== Neurospora crassa NCU09700, T-complex protein 1 subunit eta ==

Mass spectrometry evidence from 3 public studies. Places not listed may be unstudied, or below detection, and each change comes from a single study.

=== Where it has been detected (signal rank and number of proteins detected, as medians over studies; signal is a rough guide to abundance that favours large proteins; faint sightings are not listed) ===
- mycelium	no. 180 of 3600 (1 study)
- conidia	no. 280 of 3600 (1 study)
- cultured cells	no. 270 of 3200 (2 studies, 220 to 330)